Caenorhabditis elegans C47B2.2 (Phosphoribosyltransferase domain-containing protein)

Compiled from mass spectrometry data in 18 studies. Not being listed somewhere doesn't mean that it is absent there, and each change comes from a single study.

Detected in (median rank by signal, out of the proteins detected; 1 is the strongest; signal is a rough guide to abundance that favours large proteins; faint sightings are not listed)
whole animal	no. 1500 of 5000 (3 studies, 1200 to 2100)
young adult	no. 1600 of 5200 (2 studies, 1400 to 1700)
gonad	no. 1100 of 2500 (1 study)
embryo	no. 1100 of 1900 (1 study)
whole organism	no. 1700 of 4100 (6 studies, 1200 to 2100)
whole body	no. 2100 of 5100 (4 studies, 1700 to 3000)
larva	no. 1800 of 3300 (1 study)
dauer larva	no. 1800 of 3100 (1 study)

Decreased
daf-2(e1370) vs wild type, both at day 15 of adulthood, in whole adult C. elegans worms: 2-fold (n=4)

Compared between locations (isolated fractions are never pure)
gonad vs intestine, single-worm tissue, in Caenorhabditis elegans: 19-fold higher (n=6)
gonad vs intestine, tissue pooled from five worms, in Caenorhabditis elegans: 4.9-fold higher (n=4)